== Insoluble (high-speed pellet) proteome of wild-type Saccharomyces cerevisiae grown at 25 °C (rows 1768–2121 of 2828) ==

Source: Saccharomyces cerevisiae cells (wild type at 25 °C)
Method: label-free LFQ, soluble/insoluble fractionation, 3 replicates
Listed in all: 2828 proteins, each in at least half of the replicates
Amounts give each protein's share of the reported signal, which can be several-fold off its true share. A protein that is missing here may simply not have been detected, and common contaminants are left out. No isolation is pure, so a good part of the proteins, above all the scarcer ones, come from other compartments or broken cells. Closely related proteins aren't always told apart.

1768. ELP4 Elongator complex protein 4 [Q02884] | 20 ppm
1769. DBF2 Cell cycle protein kinase DBF2 [P22204] | 20 ppm
1770. FMP27 Protein FMP27, mitochondrial [Q06179] | 20 ppm
1771. ASG1 Activator of stress genes 1 [P40467] | 20 ppm
1772. MDV1 Mitochondrial division protein 1 [P47025] | 20 ppm
1773. SHO1 High osmolarity signaling protein SHO1 [P40073] | 20 ppm
1774. AVT3 Vacuolar amino acid transporter 3 [P36062] | 20 ppm
1775. RSM28 Small ribosomal subunit protein mS46 [Q03430] | 20 ppm
1776. AIM17 Probable oxidoreductase AIM17 [P23180] | 20 ppm
1777. SQT1 Ribosome assembly protein SQT1 [P35184] | 20 ppm
1778. OSM1 Fumarate reductase 2 [P21375] | 20 ppm
1779. MRPL10 Large ribosomal subunit protein uL15m [P36520] | 20 ppm
1780. ERR3/ERR2/ERR1 Enolase-related protein 3 [P42222] | 20 ppm
1781. SER3 D-3-phosphoglycerate dehydrogenase 1 [P40054] | 20 ppm
1782. TFG1 Transcription initiation factor IIF subunit alpha [P41895] | 19 ppm
1783. DCP1 mRNA-decapping enzyme subunit 1 [Q12517] | 19 ppm
1784. RSM27 Small ribosomal subunit protein mS33 [P53305] | 19 ppm
1785. MRPL4 Large ribosomal subunit protein uL29m [P36517] | 19 ppm
1786. SIP5 Protein SIP5 [P40210] | 19 ppm
1787. MID2 Cell wall integrity sensor MID2 [P36027] | 19 ppm
1788. PAN6 Pantoate--beta-alanine ligase [P40459] | 19 ppm
1789. VRP1 Verprolin [P37370] | 19 ppm
1790. NPR1 Nitrogen permease reactivator protein [P22211] | 19 ppm
1791. RRP40 Exosome complex component RRP40 [Q08285] | 19 ppm
1792. COA1 Cytochrome c oxidase assembly factor 1 [P40452] | 19 ppm
1793. SMD2 Small nuclear ribonucleoprotein Sm D2 [Q06217] | 19 ppm
1794. GTT1 Glutathione S-transferase 1 [P40582] | 19 ppm
1795. RPB7 DNA-directed RNA polymerase II subunit RPB7 [P34087] | 19 ppm
1796. PUS4 tRNA pseudouridine synthase 4 [P48567] | 19 ppm
1797. MMM1 Maintenance of mitochondrial morphology protein 1 [P41800] | 19 ppm
1798. SKI2 Antiviral helicase SKI2 [P35207] | 19 ppm
1799. SMD1 Small nuclear ribonucleoprotein Sm D1 [Q02260] | 19 ppm
1800. CHS2 Chitin synthase 2 [P14180] | 19 ppm
1801. RIB4 6,7-dimethyl-8-ribityllumazine synthase [P50861] | 19 ppm
1802. HRK1 Serine/threonine-protein kinase HRK1 [Q08732] | 19 ppm
1803. MDG1 Signal transduction protein MDG1 [P53885] | 19 ppm
1804. LCB3 Dihydrosphingosine 1-phosphate phosphatase LCB3 [P47013] | 19 ppm
1805. GNT1 Glucose N-acetyltransferase 1 [Q12096] | 19 ppm
1806. CDC31 Cell division control protein 31 [P06704] | 19 ppm
1807. RRP36 rRNA biogenesis protein RRP36 [Q12481] | 19 ppm
1808. MSC6 Meiotic sister-chromatid recombination protein 6, mitochondrial [Q08818] | 19 ppm
1809. GRX4 Monothiol glutaredoxin-4 [P32642] | 19 ppm
1810. SNC1 Synaptobrevin homolog 1 [P31109] | 19 ppm
1811. OM14 Mitochondrial outer membrane protein OM14 [P38325] | 19 ppm
1812. NOP15 Ribosome biogenesis protein 15 [P53927] | 19 ppm
1813. PUF4 Pumilio homology domain family member 4 [P25339] | 19 ppm
1814. RRI2 COP9 signalosome complex subunit 10 [Q12348] | 19 ppm
1815. KTR4 Probable mannosyltransferase KTR4 [P38131] | 19 ppm
1816. OMS1 Methyltransferase OMS1, mitochondrial [Q06668] | 19 ppm
1817. BCH1 Protein BCH1 [Q05029] | 19 ppm
1818. HSP42 Heat shock protein 42 [Q12329] | 19 ppm
1819. COG4 Conserved oligomeric Golgi complex subunit 4 [Q06096] | 19 ppm
1820. MYO4 Myosin-4 [P32492] | 19 ppm
1821. MNR2 Manganese resistance protein MNR2 [P35724] | 19 ppm
1822. MRPL31 Large ribosomal subunit protein mL60 [P14063] | 19 ppm
1823. LRO1 Phospholipid:diacylglycerol acyltransferase [P40345] | 19 ppm
1824. DCS1 m7GpppX diphosphatase [Q06151] | 18 ppm
1825. AIM6 Altered inheritance of mitochondria protein 6 [Q07716] | 18 ppm
1826. BRO1 Vacuolar-sorting protein BRO1 [P48582] | 18 ppm
1827. GIR2 Protein GIR2 [Q03768] | 18 ppm
1828. RPB4 DNA-directed RNA polymerase II subunit RPB4 [P20433] | 18 ppm
1829. SNU114 Pre-mRNA-splicing factor SNU114 [P36048] | 18 ppm
1830. NMA1 Nicotinamide/nicotinic acid mononucleotide adenylyltransferase 1 [Q06178] | 18 ppm
1831. YHR127W Uncharacterized protein YHR127W [P38833] | 18 ppm
1832. YMR253C Uncharacterized membrane protein YMR253C [Q04835] | 18 ppm
1833. ROT2 Glucosidase 2 subunit alpha [P38138] | 18 ppm
1834. AAT1 Aspartate aminotransferase, mitochondrial [Q01802] | 18 ppm
1835. USE1 Protein transport protein USE1 [P53146] | 18 ppm
1836. COQ1 Hexaprenyl pyrophosphate synthase, mitochondrial [P18900] | 18 ppm
1837. VMA22 Vacuolar ATPase assembly protein VMA22 [P38784] | 18 ppm
1838. PBI2 Protease B inhibitor 2 [P0CT04] | 18 ppm, seen in 2 of 3
1839. YGL140C Uncharacterized membrane protein YGL140C [P53120] | 18 ppm
1840. PRM15 Phosphoribomutase [Q03262] | 18 ppm
1841. SLY41 Uncharacterized transporter SLY41 [P22215] | 18 ppm
1842. MRPS18 Small ribosomal subunit protein uS11m [P42847] | 18 ppm
1843. FYV7 rRNA-processing protein FYV7 [Q12247] | 18 ppm
1844. DPP1 Diacylglycerol pyrophosphate phosphatase 1 [Q05521] | 18 ppm
1845. YNL208W Uncharacterized protein YNL208W [P40159] | 18 ppm
1846. NTH1 Cytosolic neutral trehalase [P32356] | 18 ppm
1847. DFG5 Mannan endo-1,6-alpha-mannosidase DFG5 [Q05031] | 18 ppm
1848. FLC1 Flavin carrier protein 1 [Q08967] | 18 ppm
1849. MOT1 TATA-binding protein-associated factor MOT1 [P32333] | 18 ppm
1850. YGR250C Uncharacterized RNA-binding protein YGR250C [P53316] | 17 ppm
1851. AFG3 Mitochondrial inner membrane m-AAA protease component YTA10 [P39925] | 17 ppm
1852. FLC2 Flavin carrier protein 2 [P39719] | 17 ppm
1853. ERG8 Phosphomevalonate kinase [P24521] | 17 ppm
1854. YPT10 GTP-binding protein YPT10 [P38146] | 17 ppm
1855. SLX9 Ribosome biogenesis protein SLX9 [P53251] | 17 ppm
1856. MRPL51 Large ribosomal subunit protein mL43 [Q06090] | 17 ppm
1857. MRPL19 Large ribosomal subunit protein uL11m [P53875] | 17 ppm
1858. GAB1 GPI transamidase component GAB1 [P41733] | 17 ppm
1859. SMY1 Kinesin-related protein SMY1 [P32364] | 17 ppm
1860. MRPL25 Large ribosomal subunit protein mL59 [P23369] | 17 ppm
1861. DPH1 2-(3-amino-3-carboxypropyl)histidine synthase subunit 1 [P40487] | 17 ppm
1862. GOR1 Glyoxylate reductase 1 [P53839] | 17 ppm
1863. YMR027W Damage-control phosphatase YMR027W [Q04371] | 17 ppm
1864. ALY1 Arrestin-related trafficking adapter 6 [P36117] | 17 ppm, seen in 2 of 3
1865. SIT4 Serine/threonine-protein phosphatase PP1-1 [P20604] | 17 ppm
1866. TUM1 Thiosulfate sulfurtransferase TUM1 [Q08686] | 17 ppm
1867. UBA4 Adenylyltransferase and sulfurtransferase UBA4 [P38820] | 17 ppm
1868. ADI1 Acireductone dioxygenase [Q03677] | 17 ppm
1869. KAP104 Importin subunit beta-2 [P38217] | 17 ppm
1870. IRR1 Cohesin subunit SCC3 [P40541] | 17 ppm
1871. BUD22 Bud site selection protein 22 [Q04347] | 17 ppm
1872. MFT1 THO complex subunit MFT1 [P33441] | 17 ppm
1873. YNL035C Uncharacterized WD repeat-containing protein YNL035C [P53962] | 17 ppm
1874. MRPL38 Large ribosomal subunit protein uL14m [P35996] | 17 ppm
1875. YER134C Putative magnesium-dependent phosphatase YER134C [P40081] | 17 ppm
1876. TCO89 Target of rapamycin complex 1 subunit TCO89 [Q08921] | 17 ppm
1877. MRPS16 Small ribosomal subunit protein bS16m [Q02608] | 17 ppm
1878. SSU72 RNA polymerase II subunit A C-terminal domain phosphatase SSU72 [P53538] | 17 ppm
1879. YRA2 RNA annealing protein YRA2 [P36036] | 17 ppm
1880. ADP1 Probable ATP-dependent permease [P25371] | 17 ppm
1881. CYM1 Presequence protease, mitochondrial [P32898] | 17 ppm
1882. COX12 Cytochrome c oxidase subunit 12, mitochondrial [Q01519] | 17 ppm
1883. DET1 Broad-range acid phosphatase DET1 [Q99288] | 17 ppm
1884. MRP51 Small ribosomal subunit protein bS1m [Q02950] | 17 ppm
1885. LDB7 Chromatin structure-remodeling complex protein RSC14 [P38210] | 17 ppm
1886. VHS2 Protein VHS2 [P40463] | 17 ppm
1887. MNL2 Putative endoplasmic reticulum mannosidase MNL2 [Q12205] | 16 ppm
1888. RPC11 DNA-directed RNA polymerase III subunit RPC10 [Q04307] | 16 ppm
1889. NKP1 Inner kinetochore subunit NKP1 [Q12493] | 16 ppm, seen in 2 of 3
1890. RNQ1 [PIN+] prion protein RNQ1 [P25367] | 16 ppm
1891. SST2 Protein SST2 [P11972] | 16 ppm
1892. YNR065C Uncharacterized membrane glycoprotein YNR065C [P53751] | 16 ppm
1893. CTF18 Chromosome transmission fidelity protein 18 [P49956] | 16 ppm
1894. RCN2 Regulator of calcineurin 2 [Q12044] | 16 ppm
1895. MAS1 Mitochondrial-processing peptidase subunit beta [P10507] | 16 ppm
1896. LSM7 LSM complex subunit LSM7 [P53905] | 16 ppm
1897. NUS1 Dehydrodolichyl diphosphate synthase complex subunit NUS1 [Q12063] | 16 ppm
1898. APM1 AP-1 complex subunit mu-1-I [Q00776] | 16 ppm
1899. CKA1 Casein kinase II subunit alpha [P15790] | 16 ppm
1900. VID30 GID complex subunit 1 [P53076] | 16 ppm
1901. PRI1 DNA primase small subunit [P10363] | 16 ppm
1902. CBK1 Serine/threonine-protein kinase CBK1 [P53894] | 16 ppm
1903. ERG24 Delta(14)-sterol reductase ERG24 [P32462] | 16 ppm
1904. TIM10 Mitochondrial import inner membrane translocase subunit TIM10 [P87108] | 16 ppm
1905. DUG2 Probable di- and tripeptidase DUG2 [P38149] | 16 ppm
1906. UBC7 Ubiquitin-conjugating enzyme E2 7 [Q02159] | 16 ppm
1907. YCR043C Uncharacterized protein YCR043C [P25361] | 16 ppm
1908. SLH1 RQC trigger complex helicase SLH1 [P53327] | 16 ppm
1909. TRX3 Thioredoxin-3, mitochondrial [P25372] | 16 ppm
1910. DBP8 ATP-dependent RNA helicase DBP8 [P38719] | 16 ppm
1911. MRS6 Rab proteins geranylgeranyltransferase component A [P32864] | 16 ppm
1912. SIN3 Transcriptional regulatory protein SIN3 [P22579] | 16 ppm
1913. LST8 Target of rapamycin complex subunit LST8 [P41318] | 16 ppm
1914. PSK1 Serine/threonine-protein kinase PSK1 [P31374] | 16 ppm
1915. INO80 Chromatin-remodeling ATPase INO80 [P53115] | 16 ppm
1916. HSF1 Heat shock transcription factor [P10961] | 16 ppm
1917. FUS3 Mitogen-activated protein kinase FUS3 [P16892] | 16 ppm
1918. INH1 F(1)-ATPase inhibitor IF(1), mitochondrial [P01097] | 16 ppm
1919. REF2 RNA end formation protein 2 [P42073] | 16 ppm
1920. USO1 Intracellular protein transport protein USO1 [P25386] | 16 ppm, seen in 2 of 3
1921. EAF3 Chromatin modification-related protein EAF3 [Q12432] | 16 ppm
1922. PDR17 Phosphatidylinositol transfer protein PDR17 [P53844] | 16 ppm
1923. UGA1 4-aminobutyrate aminotransferase [P17649] | 15 ppm
1924. MDL1 ATP-dependent permease MDL1, mitochondrial [P33310] | 15 ppm
1925. SHP1 UBX domain-containing protein 1 [P34223] | 15 ppm
1926. SAP185 SIT4-associating protein SAP185 [P40856] | 15 ppm
1927. CWC21 Pre-mRNA-splicing factor CWC21 [Q03375] | 15 ppm, seen in 2 of 3
1928. ALG1 Chitobiosyldiphosphodolichol beta-mannosyltransferase [P16661] | 15 ppm
1929. RPM2 Ribonuclease P protein component, mitochondrial [Q02773] | 15 ppm
1930. PPX1 Polyphosphatase [P38698] | 15 ppm
1931. IML2 Inclusion body clearance protein IML2 [P47031] | 15 ppm
1932. YCR061W Uncharacterized membrane protein YCR061W [P25639] | 15 ppm
1933. NOC4 Nucleolar complex protein 4 [Q06512] | 15 ppm
1934. YRF1-8/YRF1-5/YRF1-1/… Y' element ATP-dependent helicase protein 1 copy 8 [P0CX22] | 15 ppm
1935. ARC15 Actin-related protein 2/3 complex subunit 5 [P40518] | 15 ppm
1936. RRP45 Exosome complex component RRP45 [Q05636] | 15 ppm
1937. ATE1 Arginyl-tRNA--protein transferase 1 [P16639] | 15 ppm
1938. MRP4 Small ribosomal subunit protein uS2m [P32902] | 15 ppm
1939. PDE2 3',5'-cyclic-nucleotide phosphodiesterase 2 [P06776] | 15 ppm
1940. CTP1 Tricarboxylate transport protein [P38152] | 15 ppm
1941. MRPS8 Small ribosomal subunit protein uS8m [Q03799] | 15 ppm
1942. GEP7 Genetic interactor of prohibitin 7, mitochondrial [P53171] | 15 ppm
1943. POP2 Poly(A) ribonuclease POP2 [P39008] | 15 ppm
1944. RRP42 Exosome complex component RRP42 [Q12277] | 15 ppm
1945. YPR114W Uncharacterized TLC domain-containing protein YPR114W [Q06107] | 15 ppm
1946. NRD1 Protein NRD1 [P53617] | 15 ppm
1947. PTC5 [Pyruvate dehydrogenase [acetyl-transferring]]-phosphatase 1, mitochondrial [Q12511] | 15 ppm
1948. NCB2 Negative cofactor 2 complex subunit beta [Q92317] | 15 ppm
1949. LDO45 Lipid droplet organization protein LDO45 [P40218] | 15 ppm
1950. RPB3 DNA-directed RNA polymerase II subunit RPB3 [P16370] | 15 ppm
1951. SMB1 Small nuclear ribonucleoprotein-associated protein B [P40018] | 15 ppm
1952. RTF1 RNA polymerase-associated protein RTF1 [P53064] | 15 ppm
1953. MRPL33 Large ribosomal subunit protein uL30m [P20084] | 15 ppm
1954. ADE1 Phosphoribosylaminoimidazole-succinocarboxamide synthase [P27616] | 15 ppm
1955. YOL098C Uncharacterized protein YOL098C [Q12496] | 15 ppm
1956. AKL1 Serine/threonine-protein kinase AKL1 [P38080] | 15 ppm
1957. ARP5 Actin-related protein 5 [P53946] | 15 ppm
1958. CSC1 Calcium permeable stress-gated cation channel 1 [Q06538] | 15 ppm
1959. SOP4 Protein SOP4 [P39543] | 15 ppm
1960. RSM10 Small ribosomal subunit protein uS10m [Q03201] | 15 ppm
1961. CUZ1 CDC48-associated ubiquitin-like/zinc finger protein 1 [P53899] | 15 ppm
1962. MAK3 N-alpha-acetyltransferase 30 [Q03503] | 15 ppm
1963. SPC29 Spindle pole component 29 [P33419] | 14 ppm
1964. EMI2 Putative glucokinase-2 [Q04409] | 14 ppm
1965. CPR8 Peptidyl-prolyl cis-trans isomerase CYP8 [P53728] | 14 ppm
1966. SAM35 Sorting assembly machinery 35 kDa subunit [P14693] | 14 ppm
1967. MET18 DNA repair/transcription protein MET18/MMS19 [P40469] | 14 ppm
1968. AST1 Protein AST1 [P35183] | 14 ppm
1969. TRL1 tRNA ligase [P09880] | 14 ppm
1970. COS3/COS2/COS4/… Protein COS3 [P0CX13] | 14 ppm
1971. YDR391C Uncharacterized protein YDR391C [Q04170] | 14 ppm
1972. SEC1 Protein transport protein SEC1 [P30619] | 14 ppm
1973. MYO3 Myosin-3 [P36006] | 14 ppm
1974. YRB2 Ran-specific GTPase-activating protein 2 [P40517] | 14 ppm
1975. MAS2 Mitochondrial-processing peptidase subunit alpha [P11914] | 14 ppm
1976. KAE1 tRNA N6-adenosine threonylcarbamoyltransferase [P36132] | 14 ppm, seen in 2 of 3
1977. FMP25 Protein FMP25, mitochondrial [Q08023] | 14 ppm
1978. GRH1 GRASP65 homolog protein 1 [Q04410] | 14 ppm
1979. YER034W Uncharacterized protein YER034W [P40022] | 14 ppm
1980. TVP23 Golgi apparatus membrane protein TVP23 [P38962] | 14 ppm
1981. WHI3 Protein WHI3 [P34761] | 14 ppm
1982. PBP2 PAB1-binding protein 2 [P38151] | 14 ppm
1983. ORT1 Mitochondrial ornithine transporter 1 [Q12375] | 14 ppm
1984. UBP14 Ubiquitin carboxyl-terminal hydrolase 14 [P38237] | 14 ppm
1985. TPM1 Tropomyosin-1 [P17536] | 14 ppm
1986. NAB6 RNA-binding protein NAB6 [Q03735] | 14 ppm
1987. FES1 Hsp70 nucleotide exchange factor FES1 [P38260] | 14 ppm
1988. RPB11 DNA-directed RNA polymerase II subunit RPB11 [P38902] | 14 ppm
1989. TRM732 tRNA (32-2'-O)-methyltransferase regulator TRM732 [Q03496] | 14 ppm
1990. VPS53 Vacuolar protein sorting-associated protein 53 [P47061] | 14 ppm
1991. CUE3 RQC trigger complex subunit CUE3 [P53137] | 14 ppm
1992. CWH41 Mannosyl-oligosaccharide glucosidase [P53008] | 14 ppm
1993. YLL056C Uncharacterized protein YLL056C [Q12177] | 14 ppm
1994. BUR2 Protein BUR2 [Q05949] | 14 ppm
1995. PAC10 Prefoldin subunit 3 [P48363] | 14 ppm
1996. DNF3 Probable phospholipid-transporting ATPase DNF3 [Q12674] | 14 ppm
1997. LNP1 Endoplasmic reticulum junction formation protein lunapark [P38878] | 14 ppm
1998. ABF1 ARS-binding factor 1 [P14164] | 14 ppm
1999. YBR287W Uncharacterized transporter YBR287W [P38355] | 14 ppm
2000. RKM4 Ribosomal lysine N-methyltransferase 4 [Q12504] | 14 ppm
2001. CLC1 Clathrin light chain [P17891] | 14 ppm
2002. YKR070W Mitochondrial hydrolase YKR070W [P36151] | 14 ppm
2003. SWH1 Oxysterol-binding protein homolog 1 [P35845] | 14 ppm
2004. LDB19 Protein LDB19 [Q12502] | 14 ppm
2005. MPM1 Mitochondrial peculiar membrane protein 1 [P40364] | 14 ppm
2006. AIM46 Altered inheritance of mitochondria protein 46, mitochondrial [P38885] | 14 ppm
2007. CLP1 mRNA cleavage and polyadenylation factor CLP1 [Q08685] | 14 ppm
2008. ADE8 Phosphoribosylglycinamide formyltransferase [P04161] | 14 ppm
2009. SIL1 Nucleotide exchange factor SIL1 [Q08199] | 14 ppm
2010. RAT1 5'-3' exoribonuclease 2 [Q02792] | 14 ppm
2011. PEP12 Syntaxin PEP12 [P32854] | 14 ppm
2012. MRPL49 Large ribosomal subunit protein bL21m [P40858] | 14 ppm
2013. NAT2 Putative N-terminal acetyltransferase 2 [P37293] | 14 ppm
2014. IKS1 Probable serine/threonine-protein kinase IKS1 [P47042] | 14 ppm
2015. GAL11 Mediator of RNA polymerase II transcription subunit 15 [P19659] | 14 ppm
2016. CPR5 Peptidyl-prolyl cis-trans isomerase D [P35176] | 13 ppm
2017. RDH54 DNA repair and recombination protein RDH54 [P38086] | 13 ppm
2018. FAR8 Factor arrest protein 8 [Q05040] | 13 ppm
2019. LTV1 Protein LTV1 [P34078] | 13 ppm
2020. UIP4 ULP1-interacting protein 4 [Q08926] | 13 ppm
2021. ASF1 Histone chaperone ASF1 [P32447] | 13 ppm
2022. ICE2 Protein ICE2 [P40499] | 13 ppm
2023. PBS2 MAP kinase kinase PBS2 [P08018] | 13 ppm
2024. HEM14 Protoporphyrinogen oxidase [P40012] | 13 ppm
2025. SKI6 Exosome complex component SKI6 [P46948] | 13 ppm
2026. HPM1 Histidine protein methyltransferase 1 [P40481] | 13 ppm
2027. COG8 Conserved oligomeric Golgi complex subunit 8 [Q04632] | 13 ppm
2028. YHR122W MIP18 family protein YHR122W [P38829] | 13 ppm
2029. ZNG1 Zinc-regulated GTPase metalloprotein activator 1 [P53729] | 13 ppm
2030. RSC4 Chromatin structure-remodeling complex subunit RSC4 [Q02206] | 13 ppm
2031. COQ2 4-hydroxybenzoate polyprenyltransferase, mitochondrial [P32378] | 13 ppm
2032. ECM25 Protein ECM25 [P32525] | 13 ppm
2033. MIC12 MICOS complex subunit MIC12 [P38341] | 13 ppm
2034. VAM7 Vacuolar morphogenesis protein 7 [P32912] | 13 ppm
2035. YHR112C Uncharacterized trans-sulfuration enzyme YHR112C [P38716] | 13 ppm
2036. TAF9 SAGA complex/transcription factor TFIID complex subunit TAF9 [Q05027] | 13 ppm
2037. MRPL22 Large ribosomal subunit protein uL22m [P53881] | 13 ppm
2038. FAL1 ATP-dependent RNA helicase FAL1 [Q12099] | 13 ppm
2039. TY1B-JR2 Transposon Ty1-JR2 Gag-Pol polyprotein [P47100] | 13 ppm
2040. DEG1 tRNA pseudouridine(38/39) synthase [P31115] | 13 ppm
2041. CMC2 COX assembly mitochondrial protein 2 [Q3E7A4] | 13 ppm
2042. RFA3 Replication factor A protein 3 [P26755] | 13 ppm
2043. PRE4 Proteasome subunit beta type-7 [P30657] | 13 ppm
2044. HAT1 Histone acetyltransferase type B catalytic subunit [Q12341] | 13 ppm
2045. TNA1 High-affinity nicotinic acid transporter [P53322] | 13 ppm
2046. COQ3 Ubiquinone biosynthesis O-methyltransferase, mitochondrial [P27680] | 13 ppm
2047. BNA6 Nicotinate-nucleotide pyrophosphorylase [carboxylating] [P43619] | 13 ppm
2048. RTN2 Reticulon-like protein 2 [Q12443] | 13 ppm
2049. DSE4 Glucan endo-1,3-beta-D-glucosidase 1 [P53753] | 13 ppm
2050. GLO1 Glyoxalase I [P50107] | 13 ppm
2051. MNN4 Mannosyltransferase regulator 4 [P36044] | 13 ppm
2052. PDC2 Protein PDC2 [P32896] | 13 ppm
2053. CDC9 DNA ligase 1 [P04819] | 13 ppm
2054. CCA1 CCA tRNA nucleotidyltransferase, mitochondrial [P21269] | 13 ppm
2055. RML2 Large ribosomal subunit protein uL2m [P32611] | 13 ppm
2056. TRP1 N-(5'-phosphoribosyl)anthranilate isomerase [P00912] | 13 ppm
2057. OSW7 Outer spore wall protein 7 [P43611] | 13 ppm
2058. RPP1 Ribonuclease P/MRP protein subunit RPP1 [P38786] | 13 ppm
2059. PRM8/PRM9 Pheromone-regulated membrane protein 8 [P53174] | 13 ppm
2060. YNR066C Uncharacterized membrane glycoprotein YNR066C [P53752] | 13 ppm
2061. SSL1 General transcription and DNA repair factor IIH subunit SSL1 [Q04673] | 13 ppm
2062. BNI5 Bud neck protein 5 [P53890] | 13 ppm
2063. AGE2 ADP-ribosylation factor GTPase-activating protein effector protein 2 [P40529] | 13 ppm
2064. ATP11 Protein ATP11, mitochondrial [P32453] | 13 ppm
2065. BUD6 Bud site selection protein 6 [P41697] | 13 ppm
2066. PAF1 RNA polymerase II-associated protein 1 [P38351] | 13 ppm
2067. WHI4 Protein WHI4 [Q07655] | 13 ppm
2068. VPS5 Vacuolar protein sorting-associated protein 5 [Q92331] | 13 ppm
2069. LSM6 LSM complex subunit LSM6 [Q06406] | 13 ppm
2070. YNR040W Uncharacterized protein YNR040W [P53736] | 13 ppm
2071. GFD1 mRNA transport factor GFD1 [Q04839] | 13 ppm
2072. PBY1 Probable tubulin--tyrosine ligase PBY1 [P38254] | 13 ppm
2073. CLA4 Serine/threonine-protein kinase CLA4 [P48562] | 12 ppm
2074. FMP41 Oxaloacetate tautomerase FMP41, mitochondrial [P53889] | 12 ppm
2075. UTR2 Congo red hypersensitive protein 2 [P32623] | 12 ppm
2076. BOI1 BEM1-interacting protein 1 [P38041] | 12 ppm
2077. CYR1 Adenylate cyclase [P08678] | 12 ppm
2078. ADH4 Alcohol dehydrogenase 4 [P10127] | 12 ppm, seen in 2 of 3
2079. TIM22 Mitochondrial import inner membrane translocase subunit TIM22 [Q12328] | 12 ppm
2080. CFT1 Protein CFT1 [Q06632] | 12 ppm
2081. BRR2 Pre-mRNA-splicing helicase BRR2 [P32639] | 12 ppm
2082. CAT5 5-demethoxyubiquinone hydroxylase, mitochondrial [P41735] | 12 ppm
2083. SKN1 Beta-glucan synthesis-associated protein SKN1 [P33336] | 12 ppm
2084. AST2 Protein AST2 [P39945] | 12 ppm
2085. OST5 Dolichyl-diphosphooligosaccharide--protein glycosyltransferase subunit OST5 [Q92316] | 12 ppm
2086. PNP1 Purine nucleoside phosphorylase [Q05788] | 12 ppm
2087. KSP1 Serine/threonine-protein kinase KSP1 [P38691] | 12 ppm
2088. TDP1 Tyrosyl-DNA phosphodiesterase 1 [P38319] | 12 ppm
2089. ALG6 Dolichyl pyrophosphate Man9GlcNAc2 alpha-1,3-glucosyltransferase [Q12001] | 12 ppm
2090. IMP2' Sugar utilization regulatory protein IMP2 [P32351] | 12 ppm
2091. TFB1 General transcription and DNA repair factor IIH subunit TFB1 [P32776] | 12 ppm
2092. KAP114 Importin subunit beta-5 [P53067] | 12 ppm
2093. YNR048W Phospholipid-transporting ATPase accessory subunit CRF1 [P53740] | 12 ppm
2094. ERP3 Protein ERP3 [Q12403] | 12 ppm
2095. AIM36 Altered inheritance of mitochondria protein 36, mitochondrial [Q03798] | 12 ppm
2096. PHO87 Inorganic phosphate transporter PHO87 [P25360] | 12 ppm
2097. YDL157C Uncharacterized protein YDL157C, mitochondrial [Q12082] | 12 ppm
2098. STE23 A-factor-processing enzyme [Q06010] | 12 ppm
2099. TMA23 Protein TMA23 [Q03525] | 12 ppm, seen in 2 of 3
2100. PCF11 Protein PCF11 [P39081] | 12 ppm
2101. NHA1 Na(+)/H(+) antiporter [Q99271] | 12 ppm
2102. TFG2 Transcription initiation factor IIF subunit beta [P41896] | 12 ppm
2103. SCW10 Probable family 17 glucosidase SCW10 [Q04951] | 12 ppm
2104. CDC36 General negative regulator of transcription subunit 2 [P06100] | 12 ppm
2105. RGR1 Mediator of RNA polymerase II transcription subunit 14 [P19263] | 12 ppm
2106. SGD1 Suppressor of glycerol defect protein 1 [Q06132] | 12 ppm
2107. YHR097C Uncharacterized protein YHR097C [P38809] | 12 ppm
2108. MSC3 Meiotic sister-chromatid recombination protein 3 [Q05812] | 12 ppm
2109. TAO3 Cell morphogenesis protein PAG1 [P40468] | 12 ppm
2110. YBR242W 5'-deoxynucleotidase YBR242W [P38331] | 12 ppm
2111. SEC8 Exocyst complex component SEC8 [P32855] | 12 ppm
2112. RMD8 Sporulation protein RMD8 [P43620] | 12 ppm
2113. HDA1 Histone deacetylase HDA1 [P53973] | 12 ppm
2114. MOB1 DBF2 kinase activator protein MOB1 [P40484] | 12 ppm
2115. RSM22 Ribosome assembly protein RSM22, mitochondrial [P36056] | 12 ppm
2116. YHI9 Uncharacterized isomerase YHI9 [P38765] | 12 ppm
2117. ROD1 Protein ROD1 [Q02805] | 12 ppm
2118. YPR011C Uncharacterized mitochondrial carrier YPR011C [Q12251] | 12 ppm
2119. VPS4 Vacuolar protein sorting-associated protein 4 [P52917] | 12 ppm
2120. MYO1 Myosin-1 [P08964] | 12 ppm
2121. ARG7 Arginine biosynthesis bifunctional protein ArgJ, mitochondrial [Q04728] | 12 ppm